**Ubiquitination sites in human A549-ACE2 cells: SARS-CoV-2 infection versus mock infection at 24 hours (rows 1–252 of 505)**

A549 lung adenocarcinoma cells engineered to express ACE2 were infected with SARS-CoV-2 at a multiplicity of infection of 3 or mock-infected for 24 hours. After trypsin digestion, peptides carrying a diglycine remnant on lysine were captured with an antibody to map ubiquitination sites. The same remnant is also left by the ubiquitin-like modifiers NEDD8 and ISG15.

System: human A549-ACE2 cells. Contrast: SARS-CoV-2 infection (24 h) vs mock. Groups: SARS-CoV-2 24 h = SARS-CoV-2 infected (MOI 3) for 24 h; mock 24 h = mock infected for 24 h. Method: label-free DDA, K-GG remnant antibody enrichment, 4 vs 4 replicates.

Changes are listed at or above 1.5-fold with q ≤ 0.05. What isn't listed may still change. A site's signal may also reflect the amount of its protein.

Of 3450 ubiquitination (GlyGly-Lys) sites tested, 347 were higher and 158 lower in “SARS-CoV-2 24 h” than in “mock 24 h”.

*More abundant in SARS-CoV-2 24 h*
Gene	Residue	Accession	Fold	Same direction in
UBL4A	K48	P11441	21x	2/2
TMEM165	K208	Q9HC07	12x	4/4
SEC61A1	K395	P61619	12x	2/2
AKR1C2	K161	P52895	9x	4/4
ADRM1	K42	Q16186	8.8x	4/4
TMEM165	K198	Q9HC07	7.7x	4/4
SLC15A4	K311	Q8N697	7.6x	4/4
SUMO3/SUMO2	K41	P55854	7.5x	4/4
GOSR1	K188	O95249	7x	4/4
CCT8	K540	P50990	6.7x	4/4
FZD7	K569	O75084	6.6x	4/4
SEC23IP	K910	Q9Y6Y8	6.5x	4/4
ATP9A	K48	O75110	6.3x	4/4
SLC7A1	K484	P30825	6.2x	4/4
TFRC	K53	P02786	6.2x	4/4
TMEM115	K289	Q12893	6.1x	4/4
BCAP31	K158	P51572	5.9x	3/3
CAV1	K39	Q03135	5.6x	4/4
KRT7/VIM	K393	P05787	5.1x	4/4
CD46	K375	P15529	4.9x	4/4
KRT7	K130	P08729	4.9x	2/2
SCAMP3	K313	O14828	4.7x	4/4
RER1	K14	O15258	4.7x	4/4
SLC12A2	K971	P55011	4.7x	3/3
PODXL2	K533	Q9NZ53	4.5x	4/4
SCAMP1	K89	O15126	4.5x	4/4
AKR1C3/AKR1C2/AKR1C1	K270	P42330	4.5x	4/4
CAV1	K26	Q03135	4.3x	2/2
PTBP3/PTBP1	K257	O95758	4.2x	4/4
BCAP31	K159	P51572	4.1x	4/4
PTBP3/PTBP1	K264	O95758	4x	4/4
LEO1	K415	Q8WVC0	3.8x	4/4
USP24	K1764	Q9UPU5	3.8x	4/4
CLDN1	K208	O95832	3.7x	4/4
SLC38A1	K60	Q9H2H9	3.7x	2/2
SEC23IP	K491	Q9Y6Y8	3.7x	3/3
TECR	K2	Q9NZ01	3.6x	4/4
SUMO2	K11	P61956	3.6x	4/4
TMX1	K223	Q9H3N1	3.5x	4/4
MSN	K139	P26038	3.4x	4/4
TFRC	K39	P02786	3.3x	4/4
ATP2B1	K337	P20020	3.3x	4/4
BET1	K58	O15155	3.3x	4/4
SUMO3	K11	P55854	3.3x	4/4
GOLGA7	K95	Q7Z5G4	3.3x	4/4
BCAP31	K214	P51572	3.3x	3/3
LMAN1	K346	P49257	3.2x	4/4
SLC7A1	K629	P30825	3.2x	4/4
SLC7A5	K19	Q01650	3.2x	4/4
HSPBP1	K245	Q9NZL4	3.2x	3/3
SLC16A1	K462	P53985	3.2x	4/4
SLC3A2	K147	P08195	3.1x	4/4
DNAAF5	K43	Q86Y56	3.1x	4/4
GOSR2	K159	O14653	3.1x	4/4
RSL1D1	K331	O76021	3.1x	4/4
RSL1D1	K417	O76021	3.1x	2/2
SQSTM1	K281	Q13501	3.1x	4/4
SGTA	K184	O43765	3x	2/2
TXNL1	K104	O43396	3x	4/4
NQO1	K90	P15559	3x	2/2
NONO	K243	Q15233	3x	4/4
GJA1	K258	P17302	3x	4/4
ITGB1	K794	P05556	3x	2/2
GIGYF2	K515	Q6Y7W6	3x	4/4
MYBBP1A	K866	Q9BQG0	3x	2/2
LEO1	K413	Q8WVC0	3x	4/4
DIAPH1	K774	O60610	2.9x	2/2
ATP6V1C1	K115	P21283	2.9x	3/3
STX12	K53	Q86Y82	2.9x	4/4
STX4	K260	Q12846	2.9x	4/4
TYMS	K169	P04818	2.9x	4/4
NF2	K533	P35240	2.9x	4/4
BCAP31	K204	P51572	2.9x	4/4
ATP6V1H	K396	Q9UI12	2.9x	4/4
SLC16A1	K224	P53985	2.8x	4/4
SUMO3/SUMO2	K44	P55854	2.8x	3/3
CADM1	K437	Q9BY67	2.8x	3/3
VTI1B	K190	Q9UEU0	2.8x	4/4
REEP5	K157	Q00765	2.8x	4/4
BIRC6	K1643	Q9NR09	2.8x	4/4
PTBP1	K454	P26599	2.8x	4/4
VAMP2/VAMP3	K52	P63027	2.8x	4/4
VAMP2/VAMP3	K59	P63027	2.8x	4/4
KCT2	K239	Q8NC54	2.7x	3/3

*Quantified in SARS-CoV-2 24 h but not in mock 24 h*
Gene name	Site	Accession	Protein name	Organism	Replicates detected
9b	K67	P0DTD2	ORF9b protein	Severe acute respiratory syndrome coronavirus 2	4/4
9b	K80	P0DTD2	ORF9b protein	Severe acute respiratory syndrome coronavirus 2	4/4
S	K1269	P0DTC2	Spike glycoprotein	Severe acute respiratory syndrome coronavirus 2	4/4
9b	K40	P0DTD2	ORF9b protein	Severe acute respiratory syndrome coronavirus 2	4/4
S	K825	P0DTC2	Spike glycoprotein	Severe acute respiratory syndrome coronavirus 2	4/4
M	K205	P0DTC5	Membrane protein	Severe acute respiratory syndrome coronavirus 2	4/4
CADM1	K403	Q9BY67	Cell adhesion molecule 1	Homo sapiens	4/4
S	K1028	P0DTC2	Spike glycoprotein	Severe acute respiratory syndrome coronavirus 2	4/4
S	K835	P0DTC2	Spike glycoprotein	Severe acute respiratory syndrome coronavirus 2	4/4
S	K417	P0DTC2	Spike glycoprotein	Severe acute respiratory syndrome coronavirus 2	4/4
N	K347	P0DTC9	Nucleoprotein	Severe acute respiratory syndrome coronavirus 2	4/4
TM9SF3	K257	Q9HD45	Transmembrane 9 superfamily member 3	Homo sapiens	4/4
S	K41	P0DTC2	Spike glycoprotein	Severe acute respiratory syndrome coronavirus 2	4/4
M	K162	P0DTC5	Membrane protein	Severe acute respiratory syndrome coronavirus 2	4/4
9b	K97	P0DTD2	ORF9b protein	Severe acute respiratory syndrome coronavirus 2	4/4
S	K535	P0DTC2	Spike glycoprotein	Severe acute respiratory syndrome coronavirus 2	4/4
TELO2	K220	Q9Y4R8	Telomere length regulation protein TEL2 homolog	Homo sapiens	4/4
S	K1266	P0DTC2	Spike glycoprotein	Severe acute respiratory syndrome coronavirus 2	4/4
6	K42	P0DTC6	ORF6 protein	Severe acute respiratory syndrome coronavirus 2	4/4
PTBP1	K218	P26599	Polypyrimidine tract-binding protein 1	Homo sapiens	4/4
9b	K59	P0DTD2	ORF9b protein	Severe acute respiratory syndrome coronavirus 2	4/4
S	K1038	P0DTC2	Spike glycoprotein	Severe acute respiratory syndrome coronavirus 2	4/4
6	K48	P0DTC6	ORF6 protein	Severe acute respiratory syndrome coronavirus 2	4/4
N	K169	P0DTC9	Nucleoprotein	Severe acute respiratory syndrome coronavirus 2	4/4
S	K304	P0DTC2	Spike glycoprotein	Severe acute respiratory syndrome coronavirus 2	4/4
SQSTM1	K157	Q13501	Sequestosome-1	Homo sapiens	4/4
S	K444	P0DTC2	Spike glycoprotein	Severe acute respiratory syndrome coronavirus 2	4/4
SLC35B2	K87	Q8TB61	Adenosine 3'-phospho 5'-phosphosulfate transporter 1	Homo sapiens	4/4
7a	K53	P0DTC7	ORF7a protein	Severe acute respiratory syndrome coronavirus 2	4/4
CD81	K171	P60033	CD81 antigen	Homo sapiens	4/4
N	K355	P0DTC9	Nucleoprotein	Severe acute respiratory syndrome coronavirus 2	4/4
S	K776	P0DTC2	Spike glycoprotein	Severe acute respiratory syndrome coronavirus 2	4/4
SFT2D3	K31	Q587I9	Vesicle transport protein SFT2C	Homo sapiens	4/4
S	K97	P0DTC2	Spike glycoprotein	Severe acute respiratory syndrome coronavirus 2	4/4
ACE2	K625	Q9BYF1	Angiotensin-converting enzyme 2	Homo sapiens	4/4
7a	K32	P0DTC7	ORF7a protein	Severe acute respiratory syndrome coronavirus 2	4/4
TFRC	K58	P02786	Transferrin receptor protein 1	Homo sapiens	4/4
GORASP2	K60	Q9H8Y8	Golgi reassembly-stacking protein 2	Homo sapiens	4/4
N	K248	P0DTC9	Nucleoprotein	Severe acute respiratory syndrome coronavirus 2	4/4
3a	K16	P0DTC3	ORF3a protein	Severe acute respiratory syndrome coronavirus 2	4/4
SLC35E1	K358	Q96K37	Solute carrier family 35 member E1	Homo sapiens	4/4
S	K310	P0DTC2	Spike glycoprotein	Severe acute respiratory syndrome coronavirus 2	4/4
N	K375	P0DTC9	Nucleoprotein	Severe acute respiratory syndrome coronavirus 2	4/4
SLC35A1	K331	P78382	CMP-sialic acid transporter	Homo sapiens	4/4
S	K790	P0DTC2	Spike glycoprotein	Severe acute respiratory syndrome coronavirus 2	4/4
ADAM9	K741	Q13443	Disintegrin and metalloproteinase domain-containing protein 9	Homo sapiens	4/4
S	K921	P0DTC2	Spike glycoprotein	Severe acute respiratory syndrome coronavirus 2	4/4
S	K933	P0DTC2	Spike glycoprotein	Severe acute respiratory syndrome coronavirus 2	4/4
PI4K2A	K373	Q9BTU6	Phosphatidylinositol 4-kinase type 2-alpha	Homo sapiens	4/4
SEC23IP	K723	Q9Y6Y8	SEC23-interacting protein	Homo sapiens	4/4
SEC22B	K169	O75396	Vesicle-trafficking protein SEC22b	Homo sapiens	4/4
TMEM87A	K484	Q8NBN3	Transmembrane protein 87A	Homo sapiens	4/4
H3C1	K116	P68431	Histone H3.1	Homo sapiens	4/4
N	K388	P0DTC9	Nucleoprotein	Severe acute respiratory syndrome coronavirus 2	4/4
S	K195	P0DTC2	Spike glycoprotein	Severe acute respiratory syndrome coronavirus 2	4/4
BET1L	K72	Q9NYM9	BET1-like protein	Homo sapiens	4/4
TMEM165	K228	Q9HC07	Putative divalent cation/proton antiporter TMEM165	Homo sapiens	4/4
S	K947	P0DTC2	Spike glycoprotein	Severe acute respiratory syndrome coronavirus 2	4/4
LRSAM1	K520	Q6UWE0	E3 ubiquitin-protein ligase LRSAM1	Homo sapiens	4/4
S	K206	P0DTC2	Spike glycoprotein	Severe acute respiratory syndrome coronavirus 2	4/4
GPRC5A	K291	Q8NFJ5	Retinoic acid-induced protein 3	Homo sapiens	4/4
SLC35E1	K345	Q96K37	Solute carrier family 35 member E1	Homo sapiens	4/4
ALDOA	K87	P04075	Fructose-bisphosphate aldolase A	Homo sapiens	4/4
ZFYVE16	K1147	Q7Z3T8	Zinc finger FYVE domain-containing protein 16	Homo sapiens	4/4
CCDC50	K300	Q8IVM0	Coiled-coil domain-containing protein 50	Homo sapiens	4/4
ITGA3	K1038	P26006	Integrin alpha-3	Homo sapiens	4/4
ARMC6	K345	Q6NXE6	Armadillo repeat-containing protein 6	Homo sapiens	4/4
N	K233	P0DTC9	Nucleoprotein	Severe acute respiratory syndrome coronavirus 2	4/4
PI4K2B	K411	Q8TCG2	Phosphatidylinositol 4-kinase type 2-beta	Homo sapiens	4/4
ZDHHC7	K259	Q9NXF8	Palmitoyltransferase ZDHHC7	Homo sapiens	4/4
SLC35B2	K421	Q8TB61	Adenosine 3'-phospho 5'-phosphosulfate transporter 1	Homo sapiens	4/4
N	K361	P0DTC9	Nucleoprotein	Severe acute respiratory syndrome coronavirus 2	4/4
LEO1	K377	Q8WVC0	RNA polymerase-associated protein LEO1	Homo sapiens	4/4
S	K529	P0DTC2	Spike glycoprotein	Severe acute respiratory syndrome coronavirus 2	4/4
M	K180	P0DTC5	Membrane protein	Severe acute respiratory syndrome coronavirus 2	4/4
PRDX1	K93	Q06830	Peroxiredoxin-1	Homo sapiens	4/4
S	K795	P0DTC2	Spike glycoprotein	Severe acute respiratory syndrome coronavirus 2	4/4
CDK1	K33	P06493	Cyclin-dependent kinase 1	Homo sapiens	4/4
ZFPL1	K234	O95159	Zinc finger protein-like 1	Homo sapiens	4/4
PI4K2A	K141	Q9BTU6	Phosphatidylinositol 4-kinase type 2-alpha	Homo sapiens	4/4
ARMC6	K122	Q6NXE6	Armadillo repeat-containing protein 6	Homo sapiens	4/4
S	K786	P0DTC2	Spike glycoprotein	Severe acute respiratory syndrome coronavirus 2	4/4
TM9SF4	K314	Q92544	Transmembrane 9 superfamily member 4	Homo sapiens	4/4
GPR108	K433	Q9NPR9	Protein GPR108	Homo sapiens	4/4

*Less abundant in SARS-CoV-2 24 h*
Gene	Site	Accession	Fold	Same direction in
SLC7A5	K25	Q01650	7.9x	2/2
RAC1	K147	P63000	6.1x	2/2
H1-2	K148	P16403	5.9x	4/4
COPE	K265	O14579	4.2x	4/4
NUP188	K566	Q5SRE5	4.1x	2/2
PDCD5	K98	O14737	4.1x	2/2
DDIT4	K129	Q9NX09	4x	3/3
UBE2T	K91	Q9NPD8	3.8x	4/4
EPS15L1	K664	Q9UBC2	3.4x	2/2
SMC1A	K1222	Q14683	3.2x	2/2
H3-3A	K116	P84243	3.1x	4/4
DYNLT1	K56	P63172	3x	2/2
RPS15	K7	P62841	3x	4/4
DYNLRB1	K9	Q9NP97	2.9x	4/4
TCEAL8	K62	Q8IYN2	2.9x	4/4
UBXN7	K84	O94888	2.8x	2/2
UBQLN2	K79	Q9UHD9	2.8x	3/3
ATP1A1/ATP1A2	K726	P05023	2.8x	2/2
OGT	K742	O15294	2.8x	3/3
KCTD10	K25	Q9H3F6	2.7x	3/3
NAA10	K165	P41227	2.7x	3/3
AP2S1	K133	P53680	2.7x	2/2
SRSF1	K38	Q07955	2.7x	4/4
UBL5	K17	Q9BZL1	2.7x	2/2
TRPC4AP	K511	Q8TEL6	2.7x	2/2
SPRTN	K424	Q9H040	2.7x	2/2
EPS15L1	K701	Q9UBC2	2.7x	4/4
ETNK1	K172	Q9HBU6	2.7x	2/2
BCAP31	K243	P51572	2.7x	4/4
HDAC2	K9	Q92769	2.7x	4/4
H1-4/H1-3/H1-2	K46	P10412	2.7x	4/4
SRSF9	K36	Q13242	2.6x	4/4
RPL8	K46	P62917	2.6x	4/4
RPL4	K219	P36578	2.6x	4/4
TAP2	K245	Q03519	2.6x	2/2
XPC	K161	Q01831	2.6x	3/3
TUBA1B/TUBA4A/TUBA1A/…	K96	P68363	2.6x	4/4
PCM1	K492	Q15154	2.6x	2/2
LARP1	K805	Q6PKG0	2.6x	3/3
PET100	K54	P0DJ07	2.6x	4/4
GIPC1	K80	O14908	2.5x	4/4
ZWINT	K196	O95229	2.5x	4/4
ZPR1	K299	O75312	2.5x	4/4
PPP2CB/PPP2CA	K283	P62714	2.5x	4/4
RBBP7	K4	Q16576	2.5x	4/4
CDC123	K24	O75794	2.5x	4/4
SRPRB	K249	Q9Y5M8	2.5x	3/3
ATXN10	K288	Q9UBB4	2.5x	4/4
RPS24	K99	P62847	2.5x	2/2
RPS2	K275	P15880	2.5x	4/4
EHMT1	K827	Q9H9B1	2.5x	2/2
ACTR2	K331	P61160	2.5x	4/4
RPL35	K43	P42766	2.5x	3/3
PPP2R1A/PPP2R1B	K34	P30153	2.4x	3/3
PTPN23	K288	Q9H3S7	2.4x	2/2
ATXN10	K262	Q9UBB4	2.4x	4/4
ARL2	K71	P36404	2.4x	4/4
TUBA1B/TUBA1A/TUBA1C	K60	P68363	2.4x	4/4
TMBIM6	K7	P55061	2.4x	3/3
CFAP36	K293	Q96G28	2.4x	3/3
RPL24	K61	P83731	2.4x	3/3
SSRP1	K105	Q08945	2.3x	2/2
RPL18	K30	Q07020	2.3x	4/4
SSRP1	K248	Q08945	2.3x	2/2
STAU1	K155	O95793	2.3x	4/4
CCT5	K275	P48643	2.3x	4/4
EPS15L1	K694	Q9UBC2	2.3x	4/4
ATP1A1	K212	P05023	2.3x	4/4
SPECC1L	K939	Q69YQ0	2.3x	2/2
MCMBP	K635	Q9BTE3	2.3x	2/2
APLP2	K756	Q06481	2.2x	2/2
UBE2T	K52	Q9NPD8	2.2x	4/4
MAGED1	K522	Q9Y5V3	2.2x	2/2
EIF3K	K199	Q9UBQ5	2.2x	3/3
ACTR2	K46	P61160	2.2x	4/4
MOV10	K816	Q9HCE1	2.2x	2/2
POLR2A	K1268	P24928	2.2x	4/4
USP38	K704	Q8NB14	2.2x	2/2
BEX4	K91	Q9NWD9	2.2x	2/2
MAGED1	K656	Q9Y5V3	2.2x	4/4
PSMB3	K77	P49720	2.2x	3/3
RPL24	K35	P83731	2.1x	3/3
TMEM59	K315	Q9BXS4	2.1x	4/4
UBAC1	K56	Q9BSL1	2.1x	3/3

Several lysines on the viral spike, membrane protein, nucleoprotein and ORF9b carry the modification. Host proteins of membranes and the secretory pathway, including SEC61A1, TMEM165, GOSR1, GOSR2, SCAMP1, SCAMP3, CAV1 and TFRC, show more modified sites in infected cells. A change at a site may partly reflect a change in the protein's own abundance.